Title: ndhF, NAD(P)H-quinone oxidoreductase subunit 5, chloroplastic, Arabidopsis thaliana

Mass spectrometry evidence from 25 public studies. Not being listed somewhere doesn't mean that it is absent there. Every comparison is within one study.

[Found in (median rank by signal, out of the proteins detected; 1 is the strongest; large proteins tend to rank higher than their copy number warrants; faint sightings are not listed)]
rosette — #1400 of 4600 (2 studies, 1100 to 1800)
seedling — #1600 of 4500 (6 studies, 880 to 3600)
shoot — #2000 of 5200 (4 studies, 1400 to 3700)
leaf — #1400 of 2600 (3 studies, 650 to 1400)
leaf epidermis (Arabidopsis thaliana with Fusarium graminearum) — #1800 of 3600 (1 study)
whole plant — #2400 of 4600 (3 studies, 1000 to 6000)

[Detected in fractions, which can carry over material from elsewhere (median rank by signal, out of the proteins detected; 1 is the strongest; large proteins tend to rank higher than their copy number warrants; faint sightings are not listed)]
shoot, thylakoids — #140 of 2600 (1 study)
thylakoid, stroma lamellae — #84 of 410 (1 study)
leaf, membranes — #180 of 1500 (1 study)
leaf, thylakoid membranes — #180 of 1100 (2 studies, 170 to 190)
leaf, chloroplasts — #340 of 1400 (1 study)
chloroplasts — #700 of 3700 (1 study)

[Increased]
whole seedlings of Arabidopsis thaliana Col-0 grown 3 days in the dark; 72 h white light vs 0 h (etiolated): 8.3-fold (n=3)
whole seedlings of Arabidopsis thaliana Col-0 grown 3 days in the dark; 96 h white light vs 0 h (etiolated): 11-fold (n=3)

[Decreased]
seedlings of Arabidopsis thaliana Col-0; gun1-101 clpc1 double mutant (20 days) vs wild type (11 days): 5.4-fold (n=3)
seedlings of Arabidopsis thaliana Col-0; 150 mM NaCl for 2 days vs untreated, in Col-0: 2.7-fold (n=3)
whole Arabidopsis thaliana plants; var1-1 mutant vs wild type, under cold stress at 12 °C: quantified only in WT cold (n=3)